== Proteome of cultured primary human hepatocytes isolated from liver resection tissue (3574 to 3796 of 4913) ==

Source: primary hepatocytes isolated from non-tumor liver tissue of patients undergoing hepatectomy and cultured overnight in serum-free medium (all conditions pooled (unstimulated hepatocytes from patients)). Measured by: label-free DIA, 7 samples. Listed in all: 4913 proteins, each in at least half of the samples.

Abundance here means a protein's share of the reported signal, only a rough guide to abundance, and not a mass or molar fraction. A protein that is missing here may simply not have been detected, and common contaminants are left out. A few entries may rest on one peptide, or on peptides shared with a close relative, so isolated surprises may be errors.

3574. ATP6V1F, V-type proton ATPase subunit F [Q16864]  7.2 ppm
3575. POLR2J/POLR2J2/POLR2J3, DNA-directed RNA polymerase II subunit RPB11-a [P52435]  7.2 ppm
3576. HECTD3, E3 ubiquitin-protein ligase HECTD3 [Q5T447]  7.2 ppm
3577. MIEF1, Mitochondrial ribosome and complex I assembly factor AltMIEF1 [L0R8F8]  7.2 ppm
3578. ARL6IP4, ADP-ribosylation factor-like protein 6-interacting protein 4 [Q66PJ3]  7.2 ppm
3579. PAK1, Serine/threonine-protein kinase PAK 1 [Q13153]  7.2 ppm
3580. COL6A1, Collagen alpha-1(VI) chain [P12109]  7.1 ppm
3581. WDR36, WD repeat-containing protein 36 [Q8NI36]  7.1 ppm
3582. NARS2, Asparaginyl-tRNA synthetase [Q96I59]  7.1 ppm
3583. TMEM14C, Transmembrane protein 14C [Q9P0S9]  7.1 ppm
3584. IGKV1D-33, Immunoglobulin kappa variable 1-33 [A0A2Q2TTZ9]  7.1 ppm
3585. HPR, Haptoglobin-related protein [P00739]  7.1 ppm
3586. TRAM1, Translocating chain-associated membrane protein 1 [Q15629]  7.1 ppm
3587. ADCK5, Uncharacterized aarF domain-containing protein kinase 5 [Q3MIX3]  7.1 ppm
3588. SSH3, Protein phosphatase Slingshot homolog 3 [Q8TE77]  7 ppm
3589. SAA2, Serum amyloid A-2 protein [P0DJI9]  7 ppm
3590. TBC1D10A, TBC1 domain family member 10A [Q9BXI6]  7 ppm
3591. ANG, Angiogenin [P03950]  7 ppm
3592. EPB41L2, Band 4.1-like protein 2 [E9PHY5]  7 ppm
3593. IKBKG, NF-kappa-B essential modulator [Q9Y6K9]  7 ppm
3594. DIP2B, Disco-interacting protein 2 homolog B [Q9P265]  7 ppm
3595. GOLM2, Protein GOLM2 [Q6P4E1]  7 ppm
3596. MTFMT, Methionyl-tRNA formyltransferase, mitochondrial [Q96DP5]  7 ppm
3597. FBXO3, F-box only protein 3 [Q9UK99]  7 ppm
3598. MRPS21, Small ribosomal subunit protein bS21m [P82921]  7 ppm
3599. RAE1, mRNA export factor RAE1 [P78406]  7 ppm
3600. TSR1, Pre-rRNA-processing protein TSR1 homolog [Q2NL82]  7 ppm
3601. PELO, Protein pelota homolog [Q9BRX2]  7 ppm
3602. BLMH, Bleomycin hydrolase [Q13867]  7 ppm
3603. H1-10, Histone H1.10 [Q92522]  6.9 ppm
3604. LPIN2, Phosphatidate phosphatase LPIN2 [Q92539]  6.9 ppm
3605. TIMM17A, Mitochondrial import inner membrane translocase subunit Tim17-A [Q99595]  6.9 ppm
3606. UBL4A, Ubiquitin-like protein 4A [P11441]  6.9 ppm
3607. TANGO2, Transport and Golgi organization protein 2 homolog [Q6ICL3]  6.9 ppm
3608. IPO8, Importin-8 [O15397]  6.9 ppm
3609. PDSS2, All trans-polyprenyl-diphosphate synthase PDSS2 [Q86YH6]  6.9 ppm
3610. SCFD2, Sec1 family domain-containing protein 2 [Q8WU76]  6.9 ppm
3611. FEN1, Flap endonuclease 1 [P39748]  6.9 ppm
3612. ADD3, Gamma-adducin [Q9UEY8]  6.9 ppm
3613. TBCE, Tubulin-specific chaperone E [Q15813]  6.9 ppm
3614. KRTCAP2, Dolichyl-diphosphooligosaccharide--protein glycosyltransferase subunit KCP2 [Q8N6L1]  6.9 ppm
3615. CASP8, Caspase-8 [Q14790]  6.9 ppm
3616. ZC3H14, Zinc finger CCCH domain-containing protein 14 [Q6PJT7]  6.9 ppm
3617. MISP3, Uncharacterized protein MISP3 [Q96FF7]  6.9 ppm
3618. TRMT11, tRNA (guanine(10)-N(2))-methyltransferase TRMT11 [Q7Z4G4]  6.9 ppm
3619. LIME1, Lck-interacting transmembrane adapter 1 [Q9H400]  6.9 ppm
3620. NOSIP, Nitric oxide synthase-interacting protein [Q9Y314]  6.9 ppm
3621. ZFR, Zinc finger RNA-binding protein [Q96KR1]  6.8 ppm
3622. SAP30BP, SAP30-binding protein [Q9UHR5]  6.8 ppm
3623. CAPG, Macrophage-capping protein [P40121]  6.8 ppm
3624. ZFAND2B, AN1-type zinc finger protein 2B [Q8WV99]  6.8 ppm
3625. MTFR1L, Mitochondrial fission regulator 1-like [Q9H019]  6.8 ppm
3626. CASP4, Caspase-4 [P49662]  6.8 ppm
3627. APBA1, Amyloid-beta A4 precursor protein-binding family A member 1 [Q02410]  6.8 ppm
3628. POLR2E, DNA-directed RNA polymerases I, II, and III subunit RPABC1 [P19388]  6.8 ppm
3629. YY1, Transcriptional repressor protein YY1 [P25490]  6.8 ppm
3630. CREB1, Cyclic AMP-responsive element-binding protein 1 [P16220]  6.8 ppm
3631. U2SURP, U2 snRNP-associated SURP motif-containing protein [O15042]  6.7 ppm
3632. DNAJB2, DnaJ homolog subfamily B member 2 [P25686]  6.7 ppm
3633. MBNL2, Muscleblind-like protein 2 [Q5VZF2]  6.7 ppm
3634. UBXN6, UBX domain-containing protein 6 [Q9BZV1]  6.7 ppm
3635. CKB, Creatine kinase B-type [P12277]  6.7 ppm
3636. OSGEPL1, tRNA N6-adenosine threonylcarbamoyltransferase, mitochondrial [Q9H4B0]  6.7 ppm
3637. ERBIN, Erbin [Q96RT1]  6.7 ppm
3638. WNK1, Serine/threonine-protein kinase WNK1 [Q9H4A3]  6.7 ppm
3639. RBM42, RNA-binding protein 42 [Q9BTD8]  6.7 ppm
3640. PTP4A2, Protein tyrosine phosphatase type IVA 2 [Q12974]  6.7 ppm
3641. TUBB3, Tubulin beta-3 chain [Q13509]  6.7 ppm
3642. PRTN3, Myeloblastin [P24158]  6.7 ppm
3643. A0A2R8Y3M9, Group XIIA secretory phospholipase A2  6.7 ppm
3644. PIK3C3, Phosphatidylinositol 3-kinase catalytic subunit type 3 [Q8NEB9]  6.7 ppm
3645. CDK6, Cyclin-dependent kinase 6 [Q00534]  6.7 ppm
3646. MT-ND5, NADH-ubiquinone oxidoreductase chain 5 [P03915]  6.7 ppm
3647. EEPD1, Endonuclease/exonuclease/phosphatase family domain-containing protein 1 [Q7L9B9]  6.7 ppm
3648. SESN2, Sestrin-2 [P58004]  6.7 ppm
3649. NUP214, Nuclear pore complex protein Nup214 [P35658]  6.7 ppm
3650. ANKMY2, Ankyrin repeat and MYND domain-containing protein 2 [Q8IV38]  6.7 ppm
3651. GNL3, Guanine nucleotide-binding protein-like 3 [Q9BVP2]  6.7 ppm
3652. ADPGK, ADP-dependent glucokinase [Q9BRR6]  6.7 ppm
3653. GM2A, Ganglioside GM2 activator [P17900]  6.7 ppm
3654. SEPTIN8, Septin-8 [Q92599]  6.6 ppm
3655. PSMG2, Proteasome assembly chaperone 2 [Q969U7]  6.6 ppm
3656. TSPAN8, Tetraspanin-8 [P19075]  6.6 ppm
3657. SLC35D1, Nucleotide sugar transporter SLC35D1 [Q9NTN3]  6.6 ppm
3658. LIMD1, LIM domain-containing protein 1 [Q9UGP4]  6.6 ppm
3659. MT-ND3, NADH-ubiquinone oxidoreductase chain 3 [P03897]  6.6 ppm
3660. SYNE2, Nesprin-2 [Q8WXH0]  6.6 ppm
3661. PLOD1, Procollagen-lysine,2-oxoglutarate 5-dioxygenase 1 [Q02809]  6.6 ppm
3662. LRATD2, Protein LRATD2 [Q96KN1]  6.6 ppm
3663. SNW1, SNW domain-containing protein 1 [Q13573]  6.6 ppm
3664. LDLR, Low-density lipoprotein receptor [P01130]  6.6 ppm
3665. EXOSC2, Exosome complex component RRP4 [Q13868]  6.6 ppm
3666. FNBP1L, Formin-binding protein 1-like [Q5T0N5]  6.6 ppm
3667. DHX29, ATP-dependent RNA helicase DHX29 [Q7Z478]  6.6 ppm
3668. MRPL48, Large ribosomal subunit protein mL48 [Q96GC5]  6.6 ppm
3669. PPP4R1, Serine/threonine-protein phosphatase 4 regulatory subunit 1 [Q8TF05]  6.6 ppm
3670. TJP3, Tight junction protein ZO-3 [O95049]  6.6 ppm
3671. MRPS15, Small ribosomal subunit protein uS15m [P82914]  6.6 ppm
3672. IL1RN, Interleukin-1 receptor antagonist protein [P18510]  6.6 ppm
3673. AOC3, Amine oxidase [copper-containing] 3 [Q16853]  6.5 ppm
3674. CTNNAL1, Alpha-catulin [Q9UBT7]  6.5 ppm
3675. EXOC4, Exocyst complex component 4 [Q96A65]  6.5 ppm
3676. MT-CO1, Cytochrome c oxidase subunit 1 [P00395]  6.5 ppm
3677. CRTAP, Cartilage-associated protein [O75718]  6.5 ppm
3678. NUDT4, Diphosphoinositol polyphosphate phosphohydrolase 2 [Q9NZJ9]  6.5 ppm
3679. EML3, Echinoderm microtubule-associated protein-like 3 [Q32P44]  6.5 ppm
3680. CDC37L1, Hsp90 co-chaperone Cdc37-like 1 [Q7L3B6]  6.5 ppm
3681. MRE11, Double-strand break repair protein MRE11 [P49959]  6.5 ppm
3682. GPAT3, Glycerol-3-phosphate acyltransferase 3 [Q53EU6]  6.5 ppm
3683. VWA5A, von Willebrand factor A domain-containing protein 5A [O00534]  6.5 ppm
3684. HMGN2, Non-histone chromosomal protein HMG-17 [P05204]  6.5 ppm
3685. PEX16, Peroxisomal membrane protein PEX16 [Q9Y5Y5]  6.4 ppm
3686. CCDC6, Coiled-coil domain-containing protein 6 [Q16204]  6.4 ppm
3687. SIRT2, NAD-dependent protein deacetylase sirtuin-2 [Q8IXJ6]  6.4 ppm
3688. EXOC7, Exocyst complex component 7 [Q9UPT5]  6.4 ppm
3689. SMARCC2, SWI/SNF complex subunit SMARCC2 [Q8TAQ2]  6.4 ppm
3690. SRA1, Steroid receptor RNA activator 1 [Q9HD15]  6.4 ppm
3691. PPIE, Peptidyl-prolyl cis-trans isomerase E [Q9UNP9]  6.4 ppm
3692. NCKAP1, Nck-associated protein 1 [Q9Y2A7]  6.4 ppm
3693. C4B, Complement C4-B [P0C0L5]  6.4 ppm
3694. MCMBP, Mini-chromosome maintenance complex-binding protein [Q9BTE3]  6.4 ppm
3695. PDPR, Pyruvate dehydrogenase phosphatase regulatory subunit, mitochondrial [Q8NCN5]  6.4 ppm
3696. MACROH2A2, Core histone macro-H2A.2 [Q9P0M6]  6.3 ppm
3697. THEM4, Acyl-coenzyme A thioesterase THEM4 [Q5T1C6]  6.3 ppm
3698. MLF2, Myeloid leukemia factor 2 [Q15773]  6.3 ppm
3699. TGFBI, Transforming growth factor-beta-induced protein ig-h3 [Q15582]  6.3 ppm
3700. CORO1A, Coronin-1A [P31146]  6.3 ppm
3701. MOB1B, MOB kinase activator 1B [Q7L9L4]  6.3 ppm
3702. HEXIM1, Protein HEXIM1 [O94992]  6.3 ppm
3703. NUP160, Nuclear pore complex protein Nup160 [Q12769]  6.3 ppm
3704. UQCC3, Ubiquinol-cytochrome-c reductase complex assembly factor 3 [Q6UW78]  6.3 ppm
3705. ZNF326, DBIRD complex subunit ZNF326 [Q5BKZ1]  6.3 ppm
3706. EPPK1, Epiplakin [P58107]  6.3 ppm
3707. USP24, Ubiquitin carboxyl-terminal hydrolase 24 [Q9UPU5]  6.3 ppm
3708. CHERP, Calcium homeostasis endoplasmic reticulum protein [Q8IWX8]  6.3 ppm
3709. RBM17, Splicing factor 45 [Q96I25]  6.3 ppm
3710. PEX3, Peroxisomal biogenesis factor 3 [P56589]  6.2 ppm
3711. UBE2H, Ubiquitin-conjugating enzyme E2 H [P62256]  6.2 ppm
3712. PTPN1, Tyrosine-protein phosphatase non-receptor type 1 [P18031]  6.2 ppm
3713. AAR2, Protein AAR2 homolog [Q9Y312]  6.2 ppm
3714. PEX13, Peroxisomal membrane protein PEX13 [Q92968]  6.2 ppm
3715. SMPDL3A, Cyclic GMP-AMP phosphodiesterase SMPDL3A [Q92484]  6.2 ppm
3716. WDFY1, WD repeat and FYVE domain-containing protein 1 [Q8IWB7]  6.2 ppm
3717. GTF3C5, General transcription factor 3C polypeptide 5 [Q9Y5Q8]  6.2 ppm
3718. AFM, Afamin [P43652]  6.2 ppm
3719. ARHGAP17, Rho GTPase-activating protein 17 [Q68EM7]  6.2 ppm
3720. COA1, Cytochrome c oxidase assembly factor 1 homolog [Q9GZY4]  6.2 ppm
3721. HSDL1, Inactive hydroxysteroid dehydrogenase-like protein 1 [Q3SXM5]  6.2 ppm
3722. GADD45GIP1, Large ribosomal subunit protein mL64 [Q8TAE8]  6.1 ppm
3723. CD46, Membrane cofactor protein [R4GN18]  6.1 ppm
3724. BASP1, Brain acid soluble protein 1 [P80723]  6.1 ppm
3725. INPP5K, Inositol polyphosphate 5-phosphatase K [Q9BT40]  6.1 ppm
3726. ANO10, Anoctamin-10 [Q9NW15]  6.1 ppm
3727. TMTC3, Protein O-mannosyl-transferase TMTC3 [Q6ZXV5]  6.1 ppm
3728. TSR2, Pre-rRNA-processing protein TSR2 homolog [Q969E8]  6.1 ppm
3729. LSM1, U6 snRNA-associated Sm-like protein LSm1 [O15116]  6.1 ppm
3730. MTRES1, Mitochondrial transcription rescue factor 1 [Q9P0P8]  6.1 ppm
3731. SLC25A44, Solute carrier family 25 member 44 [Q96H78]  6.1 ppm
3732. STX18, Syntaxin-18 [Q9P2W9]  6.1 ppm
3733. ERO1B, ERO1-like protein beta [Q86YB8]  6.1 ppm
3734. ARFGAP1, ADP-ribosylation factor GTPase-activating protein 1 [Q8N6T3]  6.1 ppm
3735. TIMM8B, Mitochondrial import inner membrane translocase subunit Tim8 B [Q9Y5J9]  6.1 ppm
3736. AKTIP, AKT-interacting protein [Q9H8T0]  6.1 ppm
3737. ABHD12, Lysophosphatidylserine lipase ABHD12 [Q8N2K0]  6.1 ppm
3738. TXNDC11, Thioredoxin domain-containing protein 11 [Q6PKC3]  6.1 ppm
3739. ANO6, Anoctamin-6 [Q4KMQ2]  6.1 ppm
3740. STK38, Serine/threonine-protein kinase 38 [Q15208]  6.1 ppm
3741. SLC20A2, Sodium-dependent phosphate transporter 2 [Q08357]  6.1 ppm
3742. ROCK2, Rho-associated protein kinase 2 [O75116]  6.1 ppm
3743. RBMXL1, RNA binding motif protein, X-linked-like-1 [Q96E39]  6 ppm
3744. PPP4R2, Serine/threonine-protein phosphatase 4 regulatory subunit 2 [Q9NY27]  6 ppm
3745. WBP11, WW domain-binding protein 11 [Q9Y2W2]  6 ppm
3746. MRPL16, Large ribosomal subunit protein uL16m [Q9NX20]  6 ppm
3747. FPGT, Fucose-1-phosphate guanylyltransferase [O14772]  6 ppm
3748. NDUFAF4, NADH dehydrogenase [ubiquinone] 1 alpha subcomplex assembly factor 4 [Q9P032]  6 ppm
3749. GYG2, Glycogenin-2 [O15488]  6 ppm
3750. TRMT1, tRNA (guanine(26)-N(2))-dimethyltransferase [Q9NXH9]  6 ppm
3751. PPP2R5E, Serine/threonine-protein phosphatase 2A 56 kDa regulatory subunit epsilon isoform [Q16537]  6 ppm
3752. CAMK2B, Calcium/calmodulin-dependent protein kinase type II subunit beta [Q13554]  6 ppm
3753. RAB12, Ras-related protein Rab-12 [Q6IQ22]  6 ppm
3754. RHPN2, Rhophilin-2 [Q8IUC4]  6 ppm
3755. NBAS, NBAS subunit of NRZ tethering complex [A2RRP1]  6 ppm
3756. ARHGAP12, Rho GTPase-activating protein 12 [Q8IWW6]  6 ppm
3757. MAN1A2, Mannosyl-oligosaccharide 1,2-alpha-mannosidase IB [O60476]  6 ppm
3758. MPV17L, Mpv17-like protein [Q2QL34]  6 ppm
3759. SYMPK, Symplekin [Q92797]  6 ppm
3760. FAM177A1, Protein FAM177A1 [Q8N128]  6 ppm
3761. BOLA2, BolA-like protein 2 [Q9H3K6]  6 ppm
3762. FAF1, FAS-associated factor 1 [Q9UNN5]  6 ppm
3763. POLR2A, DNA-directed RNA polymerase II subunit RPB1 [P24928]  6 ppm
3764. TCEA3, Transcription elongation factor A protein 3 [O75764]  6 ppm
3765. RARRES2, Retinoic acid receptor responder protein 2 [Q99969]  6 ppm
3766. MBD2, Methyl-CpG-binding domain protein 2 [Q9UBB5]  6 ppm
3767. COG4, Conserved oligomeric Golgi complex subunit 4 [Q9H9E3]  5.9 ppm
3768. TRIP6, Thyroid receptor-interacting protein 6 [Q15654]  5.9 ppm
3769. SMIM12, Small integral membrane protein 12 [Q96EX1]  5.9 ppm
3770. NUMB, Protein numb homolog [P49757]  5.9 ppm
3771. PRKRA, Interferon-inducible double-stranded RNA-dependent protein kinase activator A [O75569]  5.9 ppm
3772. EPM2AIP1, EPM2A-interacting protein 1 [Q7L775]  5.9 ppm
3773. LCN2, Neutrophil gelatinase-associated lipocalin [P80188]  5.9 ppm
3774. CKAP5, Cytoskeleton-associated protein 5 [Q14008]  5.9 ppm
3775. KIAA2013, Uncharacterized protein KIAA2013 [Q8IYS2]  5.9 ppm
3776. BCAM, Basal cell adhesion molecule [P50895]  5.9 ppm
3777. GPN1, GPN-loop GTPase 1 [Q9HCN4]  5.9 ppm
3778. CPSF3, Cleavage and polyadenylation specificity factor subunit 3 [Q9UKF6]  5.9 ppm
3779. UBE3A, Ubiquitin-protein ligase E3A [Q05086]  5.9 ppm
3780. EPB41L5, Band 4.1-like protein 5 [Q9HCM4]  5.9 ppm
3781. TMX3, Protein disulfide-isomerase TMX3 [Q96JJ7]  5.9 ppm
3782. WIPI2, WD repeat domain phosphoinositide-interacting protein 2 [Q9Y4P8]  5.9 ppm
3783. POLDIP3, Polymerase delta-interacting protein 3 [Q9BY77]  5.8 ppm
3784. DDX47, Probable ATP-dependent RNA helicase DDX47 [Q9H0S4]  5.8 ppm
3785. ETNK2, Ethanolamine kinase 2 [Q9NVF9]  5.8 ppm
3786. DYNLT1, Dynein light chain Tctex-type 1 [P63172]  5.8 ppm
3787. DDB2, DNA damage-binding protein 2 [Q92466]  5.8 ppm
3788. PDS5A, Sister chromatid cohesion protein PDS5 homolog A [Q29RF7]  5.8 ppm
3789. OXNAD1, Oxidoreductase NAD-binding domain-containing protein 1 [Q96HP4]  5.8 ppm
3790. SIDT2, SID1 transmembrane family member 2 [Q8NBJ9]  5.8 ppm
3791. MARCKS, Myristoylated alanine-rich C-kinase substrate [P29966]  5.8 ppm
3792. ENDOD1, Endonuclease domain-containing 1 protein [O94919]  5.7 ppm
3793. TRIOBP, TRIO and F-actin-binding protein [Q9H2D6]  5.7 ppm
3794. DHX16, Pre-mRNA-splicing factor ATP-dependent RNA helicase DHX16 [O60231]  5.7 ppm
3795. C11orf68, UPF0696 protein C11orf68 [Q9H3H3]  5.7 ppm
3796. FABP3, Fatty acid-binding protein, heart [P05413]  5.7 ppm